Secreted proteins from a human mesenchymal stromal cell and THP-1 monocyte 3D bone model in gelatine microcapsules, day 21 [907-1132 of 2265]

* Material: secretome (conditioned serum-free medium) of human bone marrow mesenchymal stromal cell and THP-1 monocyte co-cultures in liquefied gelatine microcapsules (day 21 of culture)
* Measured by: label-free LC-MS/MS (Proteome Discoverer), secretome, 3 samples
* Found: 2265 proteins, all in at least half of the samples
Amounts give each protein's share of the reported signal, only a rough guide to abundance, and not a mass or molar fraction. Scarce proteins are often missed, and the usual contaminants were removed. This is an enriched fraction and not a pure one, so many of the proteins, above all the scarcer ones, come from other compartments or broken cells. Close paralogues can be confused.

907. TBCB Tubulin-folding cofactor B; 32 ppm, found in 2 of 3
908. UHRF1 E3 ubiquitin-protein ligase UHRF1; 32 ppm, found in 2 of 3
909. SNRNP70 U1 small nuclear ribonucleoprotein 70 kDa; 32 ppm, found in 2 of 3
910. RPS20 Small ribosomal subunit protein uS10; 32 ppm, found in 2 of 3
911. RCSD1 CapZ-interacting protein; 32 ppm, found in 2 of 3
912. TCERG1 Transcription elongation regulator 1; 32 ppm, found in 2 of 3
913. SRP68 Signal recognition particle subunit SRP68; 32 ppm, found in 2 of 3
914. GLUD1 Glutamate dehydrogenase 1, mitochondrial; 32 ppm, found in 2 of 3
915. CTSL Procathepsin L; 32 ppm
916. ACO1 Cytoplasmic aconitate hydratase; 31 ppm, found in 2 of 3
917. DPT Dermatopontin; 31 ppm
918. FKBP5 Peptidyl-prolyl cis-trans isomerase FKBP5; 31 ppm, found in 2 of 3
919. PPID Peptidyl-prolyl cis-trans isomerase D; 31 ppm, found in 2 of 3
920. GSTM3 Glutathione S-transferase Mu 3; 31 ppm, found in 2 of 3
921. VARS1 Valine--tRNA ligase; 31 ppm, found in 2 of 3
922. NDRG1 Protein NDRG1; 31 ppm, found in 2 of 3
923. SOD2 Superoxide dismutase [Mn], mitochondrial; 31 ppm
924. NMT1 Glycylpeptide N-tetradecanoyltransferase 1; 31 ppm, found in 2 of 3
925. SARNP SAP domain-containing ribonucleoprotein; 31 ppm, found in 2 of 3
926. CRELD2 Protein disulfide isomerase CRELD2; 31 ppm, found in 2 of 3
927. CBR1 Carbonyl reductase [NADPH] 1; 31 ppm, found in 2 of 3
928. PPP5C Serine/threonine-protein phosphatase 5; 31 ppm, found in 2 of 3
929. MANBA Beta-mannosidase; 31 ppm, found in 2 of 3
930. DHX15 ATP-dependent RNA helicase DHX15; 31 ppm, found in 2 of 3
931. NT5DC1 5'-nucleotidase domain-containing protein 1; 31 ppm, found in 2 of 3
932. KIF5B Kinesin-1 heavy chain; 31 ppm, found in 2 of 3
933. HNRNPUL2 Heterogeneous nuclear ribonucleoprotein U-like protein 2; 31 ppm, found in 2 of 3
934. RBM3 RNA-binding protein 3; 31 ppm, found in 2 of 3
935. PTER N-acetyltaurine hydrolase; 31 ppm, found in 2 of 3
936. MYLK Myosin light chain kinase, smooth muscle; 30 ppm, found in 2 of 3
937. RUVBL1 RuvB-like 1; 30 ppm, found in 2 of 3
938. RPS25 Small ribosomal subunit protein eS25; 30 ppm, found in 2 of 3
939. BZW1 eIF5-mimic protein 2; 30 ppm, found in 2 of 3
940. HNRNPR Heterogeneous nuclear ribonucleoprotein R; 30 ppm, found in 2 of 3
941. TRIM28 Transcription intermediary factor 1-beta; 30 ppm, found in 2 of 3
942. NUDT3 Diphosphoinositol polyphosphate phosphohydrolase 1; 30 ppm, found in 2 of 3
943. IARS1 Isoleucine--tRNA ligase, cytoplasmic; 30 ppm, found in 2 of 3
944. SNRPE Small nuclear ribonucleoprotein E; 30 ppm, found in 2 of 3
945. CSF1 Macrophage colony-stimulating factor 1; 30 ppm
946. SVEP1 Sushi, von Willebrand factor type A, EGF and pentraxin domain-containing protein 1; 30 ppm, found in 2 of 3
947. PABPN1 Polyadenylate-binding protein 2; 30 ppm, found in 2 of 3
948. TGOLN2 Trans-Golgi network integral membrane protein 2; 30 ppm, found in 2 of 3
949. MCM2 DNA replication licensing factor MCM2; 30 ppm, found in 2 of 3
950. FBP1 Fructose-1,6-bisphosphatase 1; 30 ppm, found in 2 of 3
951. GLRX3 Glutaredoxin-3; 30 ppm, found in 2 of 3
952. EDIL3 EGF-like repeat and discoidin I-like domain-containing protein 3; 29 ppm, found in 2 of 3
953. CCAR2 Cell cycle and apoptosis regulator protein 2; 29 ppm, found in 2 of 3
954. RPL27 Large ribosomal subunit protein eL27; 29 ppm
955. PRRC2C Protein PRRC2C; 29 ppm, found in 2 of 3
956. UCHL1 Ubiquitin carboxyl-terminal hydrolase isozyme L1; 29 ppm, found in 2 of 3
957. IPO7 Importin-7; 29 ppm, found in 2 of 3
958. CPSF6 Cleavage and polyadenylation specificity factor subunit 6; 29 ppm, found in 2 of 3
959. ENSEMBL:ENSBTAP00000037665 (Bos taurus) similar to Pregnancy zone protein, partial; 29 ppm, found in 2 of 3
960. RANBP3 Ran-binding protein 3; 29 ppm, found in 2 of 3
961. PPIH Peptidyl-prolyl cis-trans isomerase H; 29 ppm, found in 2 of 3
962. ZNF207 BUB3-interacting and GLEBS motif-containing protein ZNF207; 29 ppm, found in 2 of 3
963. PEA15 Astrocytic phosphoprotein PEA-15; 29 ppm
964. NCAM1 Neural cell adhesion molecule 1; 29 ppm
965. PCNP PEST proteolytic signal-containing nuclear protein; 29 ppm, found in 2 of 3
966. SF3A3 Splicing factor 3A subunit 3; 28 ppm, found in 2 of 3
967. DIAPH1 Protein diaphanous homolog 1; 28 ppm, found in 2 of 3
968. RPL3 Large ribosomal subunit protein uL3; 28 ppm
969. RPL30 Large ribosomal subunit protein eL30; 28 ppm, found in 2 of 3
970. CDC42 Cell division control protein 42 homolog; 28 ppm
971. HP1BP3 Heterochromatin protein 1-binding protein 3; 28 ppm, found in 2 of 3
972. GCLM Glutamate--cysteine ligase regulatory subunit; 27 ppm, found in 2 of 3
973. EIF4E Eukaryotic translation initiation factor 4E; 27 ppm, found in 2 of 3
974. GOT1 Aspartate aminotransferase, cytoplasmic; 27 ppm, found in 2 of 3
975. SNRPA1 U2 small nuclear ribonucleoprotein A'; 27 ppm, found in 2 of 3
976. AOC1 Diamine oxidase [copper-containing]; 27 ppm, found in 2 of 3
977. HAGH Hydroxyacylglutathione hydrolase, mitochondrial; 27 ppm, found in 2 of 3
978. RPL21 Large ribosomal subunit protein eL21; 27 ppm, found in 2 of 3
979. SCP2 Sterol carrier protein 2; 27 ppm, found in 2 of 3
980. PCBP2 Poly(rC)-binding protein 2; 27 ppm, found in 2 of 3
981. NAP1L1 Nucleosome assembly protein 1-like 1; 27 ppm
982. RPN1 Dolichyl-diphosphooligosaccharide--protein glycosyltransferase subunit 1; 27 ppm
983. RAD23A UV excision repair protein RAD23 homolog A; 27 ppm, found in 2 of 3
984. EIF3E Eukaryotic translation initiation factor 3 subunit E; 27 ppm, found in 2 of 3
985. SRSF1 Serine/arginine-rich splicing factor 1; 27 ppm
986. STC2 Stanniocalcin-2; 27 ppm
987. NUDT21 Cleavage and polyadenylation specificity factor subunit 5; 27 ppm, found in 2 of 3
988. CEMIP Cell migration-inducing and hyaluronan-binding protein; 27 ppm
989. ATP6V1G1 V-type proton ATPase subunit G 1; 27 ppm, found in 2 of 3
990. CIAPIN1 Anamorsin; 27 ppm, found in 2 of 3
991. ATP5IF1 ATPase inhibitor, mitochondrial; 26 ppm
992. PLCG2 1-phosphatidylinositol 4,5-bisphosphate phosphodiesterase gamma-2; 26 ppm, found in 2 of 3
993. SMS Spermine synthase; 26 ppm, found in 2 of 3
994. CSE1L Exportin-2; 26 ppm, found in 2 of 3
995. RPS21 Small ribosomal subunit protein eS21; 26 ppm, found in 2 of 3
996. TMED10 Transmembrane emp24 domain-containing protein 10; 26 ppm
997. THY1 Thy-1 membrane glycoprotein; 26 ppm
998. NIF3L1 NIF3-like protein 1; 26 ppm, found in 2 of 3
999. UBLCP1 Ubiquitin-like domain-containing CTD phosphatase 1; 26 ppm, found in 2 of 3
1000. GMPR2 GMP reductase 2; 26 ppm, found in 2 of 3
1001. AP1G1 AP-1 complex subunit gamma-1; 26 ppm, found in 2 of 3
1002. PAIP1 Polyadenylate-binding protein-interacting protein 1; 26 ppm, found in 2 of 3
1003. COPB1 Coatomer subunit beta; 26 ppm
1004. DDAH1 N(G),N(G)-dimethylarginine dimethylaminohydrolase 1; 25 ppm, found in 2 of 3
1005. MAPK1 Mitogen-activated protein kinase 1; 25 ppm, found in 2 of 3
1006. OSTF1 Osteoclast-stimulating factor 1; 25 ppm, found in 2 of 3
1007. CRYZ Quinone oxidoreductase; 25 ppm, found in 2 of 3
1008. ZMPSTE24 CAAX prenyl protease 1 homolog; 25 ppm
1009. TNPO1 Transportin-1; 25 ppm
1010. CHD4 Chromodomain-helicase-DNA-binding protein 4; 25 ppm, found in 2 of 3
1011. VDAC2 Non-selective voltage-gated ion channel VDAC2; 25 ppm
1012. MESD LRP chaperone MESD; 25 ppm, found in 2 of 3
1013. MVP Major vault protein; 25 ppm, found in 2 of 3
1014. RAB2A Ras-related protein Rab-2A; 25 ppm, found in 2 of 3
1015. HDGFL2 Hepatoma-derived growth factor-related protein 2; 25 ppm, found in 2 of 3
1016. CNN3 Calponin-3; 25 ppm, found in 2 of 3
1017. RP2 Protein XRP2; 25 ppm, found in 2 of 3
1018. PBDC1 Protein PBDC1; 25 ppm, found in 2 of 3
1019. RUVBL2 RuvB-like 2; 25 ppm
1020. LSM3 U6 snRNA-associated Sm-like protein LSm3; 25 ppm, found in 2 of 3
1021. SH3KBP1 SH3 domain-containing kinase-binding protein 1; 25 ppm, found in 2 of 3
1022. HADHB Trifunctional enzyme subunit beta, mitochondrial; 25 ppm, found in 2 of 3
1023. GAA Lysosomal alpha-glucosidase; 25 ppm, found in 2 of 3
1024. PRKACA cAMP-dependent protein kinase catalytic subunit alpha; 25 ppm, found in 2 of 3
1025. PLD4 5'-3' exonuclease PLD4; 25 ppm, found in 2 of 3
1026. TNFAIP6 Tumor necrosis factor-inducible gene 6 protein; 25 ppm, found in 2 of 3
1027. UBE2V2 Ubiquitin-conjugating enzyme E2 variant 2; 25 ppm, found in 2 of 3
1028. EML2 Echinoderm microtubule-associated protein-like 2; 25 ppm, found in 2 of 3
1029. ACOT1 Acyl-coenzyme A thioesterase 1; 24 ppm, found in 2 of 3
1030. COL14A1 Collagen alpha-1(XIV) chain; 24 ppm
1031. ACTL6A Actin-like protein 6A; 24 ppm, found in 2 of 3
1032. XRN2 5'-3' exoribonuclease 2; 24 ppm, found in 2 of 3
1033. STC1 Stanniocalcin-1; 24 ppm, found in 2 of 3
1034. SNRPGP15 Putative small nuclear ribonucleoprotein G-like protein 15; 24 ppm, found in 2 of 3
1035. PNN Pinin; 24 ppm, found in 2 of 3
1036. STRAP Serine-threonine kinase receptor-associated protein; 24 ppm, found in 2 of 3
1037. GLIPR2 Golgi-associated plant pathogenesis-related protein 1; 24 ppm, found in 2 of 3
1038. NANS N-acetylneuraminate-9-phosphate synthase; 24 ppm, found in 2 of 3
1039. PFDN2 Prefoldin subunit 2; 24 ppm, found in 2 of 3
1040. GSPT1 Eukaryotic peptide chain release factor GTP-binding subunit ERF3A; 24 ppm, found in 2 of 3
1041. SORD Sorbitol dehydrogenase; 24 ppm, found in 2 of 3
1042. NID2 Nidogen-2; 24 ppm, found in 2 of 3
1043. BUB3 Mitotic checkpoint protein BUB3; 24 ppm, found in 2 of 3
1044. CNN2 Calponin-2; 24 ppm, found in 2 of 3
1045. ACBD3 Golgi resident protein GCP60; 24 ppm
1046. SLC9A1 Sodium/hydrogen exchanger 1; 24 ppm, found in 2 of 3
1047. DBI Acyl-CoA-binding protein; 24 ppm, found in 2 of 3
1048. TOP2A DNA topoisomerase 2-alpha; 24 ppm, found in 2 of 3
1049. HTATSF1 17S U2 SnRNP complex component HTATSF1; 24 ppm, found in 2 of 3
1050. IFI30 Gamma-interferon-inducible lysosomal thiol reductase; 24 ppm, found in 2 of 3
1051. HMGB3 High mobility group protein B3; 24 ppm, found in 2 of 3
1052. NAGA Alpha-N-acetylgalactosaminidase; 24 ppm, found in 2 of 3
1053. CFL2 Cofilin-2; 23 ppm, found in 2 of 3
1054. IL1RAP Interleukin-1 receptor accessory protein; 23 ppm
1055. PLXNB2 Plexin-B2; 23 ppm, found in 2 of 3
1056. PAPOLA Poly(A) polymerase alpha; 23 ppm, found in 2 of 3
1057. CPQ Carboxypeptidase Q; 23 ppm, found in 2 of 3
1058. UBXN1 UBX domain-containing protein 1; 23 ppm, found in 2 of 3
1059. CS Citrate synthase, mitochondrial; 23 ppm, found in 2 of 3
1060. COPS2 COP9 signalosome complex subunit 2; 23 ppm, found in 2 of 3
1061. SLC25A5 ADP/ATP translocase 2; 23 ppm, found in 2 of 3
1062. OSMR Oncostatin-M-specific receptor subunit beta; 23 ppm
1063. PRDX5 Peroxiredoxin-5, mitochondrial; 23 ppm, found in 2 of 3
1064. LIMA1 LIM domain and actin-binding protein 1; 23 ppm
1065. SNRPD1 Small nuclear ribonucleoprotein Sm D1; 23 ppm, found in 2 of 3
1066. SEC24C Protein transport protein Sec24C; 23 ppm, found in 2 of 3
1067. PHPT1 14 kDa phosphohistidine phosphatase; 23 ppm, found in 2 of 3
1068. XPO1 Exportin-1; 23 ppm, found in 2 of 3
1069. PPME1 Protein phosphatase methylesterase 1; 22 ppm, found in 2 of 3
1070. PSMD7 26S proteasome non-ATPase regulatory subunit 7; 22 ppm, found in 2 of 3
1071. PAM Peptidyl-glycine alpha-amidating monooxygenase; 22 ppm
1072. SLC1A5 Neutral amino acid transporter B(0); 22 ppm, found in 2 of 3
1073. BCAP31 B-cell receptor-associated protein 31; 22 ppm, found in 2 of 3
1074. CHMP4A Charged multivesicular body protein 4a; 22 ppm, found in 2 of 3
1075. GM2A Ganglioside GM2 activator; 22 ppm, found in 2 of 3
1076. ERAP1 Endoplasmic reticulum aminopeptidase 1; 22 ppm, found in 2 of 3
1077. RPS15A Small ribosomal subunit protein uS8; 22 ppm, found in 2 of 3
1078. RAC1 Ras-related C3 botulinum toxin substrate 1; 22 ppm, found in 2 of 3
1079. SPN Leukosialin; 22 ppm, found in 2 of 3
1080. HNMT Histamine N-methyltransferase; 22 ppm, found in 2 of 3
1081. TTC1 Tetratricopeptide repeat protein 1; 22 ppm, found in 2 of 3
1082. EIF1AX Eukaryotic translation initiation factor 1A, X-chromosomal; 22 ppm, found in 2 of 3
1083. IFT25 Intraflagellar transport protein 25 homolog; 22 ppm, found in 2 of 3
1084. SIAE Sialate O-acetylesterase; 22 ppm, found in 2 of 3
1085. PPP6C Serine/threonine-protein phosphatase 6 catalytic subunit; 22 ppm, found in 2 of 3
1086. HAT1 Histone acetyltransferase type B catalytic subunit; 22 ppm, found in 2 of 3
1087. PLD3 5'-3' exonuclease PLD3; 22 ppm, found in 2 of 3
1088. BROX BRO1 domain-containing protein BROX; 21 ppm, found in 2 of 3
1089. RPS13 Small ribosomal subunit protein uS15; 21 ppm, found in 2 of 3
1090. ENSEMBL:ENSBTAP00000014147 (Bos taurus) 12 kDa protein; 21 ppm
1091. SRP72 Signal recognition particle subunit SRP72; 21 ppm, found in 2 of 3
1092. RAC2 Ras-related C3 botulinum toxin substrate 2; 21 ppm, found in 2 of 3
1093. THUMPD1 THUMP domain-containing protein 1; 21 ppm, found in 2 of 3
1094. DNASE2 Deoxyribonuclease-2-alpha; 21 ppm, found in 2 of 3
1095. SSC5D Soluble scavenger receptor cysteine-rich domain-containing protein SSC5D; 21 ppm, found in 2 of 3
1096. AKR1C1 Aldo-keto reductase family 1 member C1; 21 ppm
1097. KPNA4 Importin subunit alpha-3; 21 ppm, found in 2 of 3
1098. MFGE8 Lactadherin; 21 ppm
1099. PTMS Parathymosin; 21 ppm, found in 2 of 3
1100. YKT6 Synaptobrevin homolog YKT6; 21 ppm, found in 2 of 3
1101. ISG15 Ubiquitin-like protein ISG15; 21 ppm, found in 2 of 3
1102. RPL27A Large ribosomal subunit protein uL15; 21 ppm, found in 2 of 3
1103. COL22A1 Collagen alpha-1(XXII) chain; 21 ppm
1104. SEC22B Vesicle-trafficking protein SEC22b; 21 ppm, found in 2 of 3
1105. VLDLR Very low-density lipoprotein receptor; 21 ppm, found in 2 of 3
1106. CPOX Oxygen-dependent coproporphyrinogen-III oxidase, mitochondrial; 20 ppm, found in 2 of 3
1107. FMOD Fibromodulin; 20 ppm
1108. RNASE3 Eosinophil cationic protein; 20 ppm, found in 2 of 3
1109. RBM25 RNA-binding protein 25; 20 ppm, found in 2 of 3
1110. APOBR Apolipoprotein B receptor; 20 ppm, found in 2 of 3
1111. SEC23A Protein transport protein Sec23A; 20 ppm, found in 2 of 3
1112. RPL31 Large ribosomal subunit protein eL31; 20 ppm, found in 2 of 3
1113. IFI16 Gamma-interferon-inducible protein 16; 20 ppm, found in 2 of 3
1114. HDLBP Vigilin; 20 ppm, found in 2 of 3
1115. PYCR3 Pyrroline-5-carboxylate reductase 3; 20 ppm, found in 2 of 3
1116. ACTR1A Alpha-centractin; 20 ppm, found in 2 of 3
1117. CTBS Di-N-acetylchitobiase; 20 ppm, found in 2 of 3
1118. SRRM1 Serine/arginine repetitive matrix protein 1; 20 ppm, found in 2 of 3
1119. USP15 Ubiquitin carboxyl-terminal hydrolase 15; 20 ppm, found in 2 of 3
1120. SLC3A2 Amino acid transporter heavy chain SLC3A2; 20 ppm, found in 2 of 3
1121. ADSL Adenylosuccinate lyase; 20 ppm, found in 2 of 3
1122. MCM5 DNA replication licensing factor MCM5; 20 ppm, found in 2 of 3
1123. UBAP2L Ubiquitin-associated protein 2-like; 19 ppm, found in 2 of 3
1124. PURA Transcriptional activator protein Pur-alpha; 19 ppm, found in 2 of 3
1125. CHORDC1 Cysteine and histidine-rich domain-containing protein 1; 19 ppm, found in 2 of 3
1126. YARS1 Tyrosine--tRNA ligase, cytoplasmic; 19 ppm, found in 2 of 3
1127. PSMD3 26S proteasome non-ATPase regulatory subunit 3; 19 ppm, found in 2 of 3
1128. HK1 Hexokinase-1; 19 ppm, found in 2 of 3
1129. NIT2 Omega-amidase NIT2; 19 ppm, found in 2 of 3
1130. MCM4 DNA replication licensing factor MCM4; 19 ppm, found in 2 of 3
1131. FAM50A Protein FAM50A; 19 ppm, found in 2 of 3
1132. DCTN1 Dynactin subunit 1; 19 ppm, found in 2 of 3